**Caenorhabditis elegans ShKT domain-containing protein (C49G7.3)**

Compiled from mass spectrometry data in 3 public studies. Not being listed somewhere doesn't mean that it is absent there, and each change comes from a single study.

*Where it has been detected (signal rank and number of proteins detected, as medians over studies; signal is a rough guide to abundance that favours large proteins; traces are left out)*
• whole body: rank 1000 of 4900 (2 studies, 320 to 1800)
• whole organism: rank 3000 of 4500 (1 study)

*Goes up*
• day 5 vs day 1 of adulthood, wild type, in whole adult C. elegans worms: 1.7-fold (n=4)
• day 15 vs day 1 of adulthood, wild type, in whole adult C. elegans worms: 2.3-fold (n=4)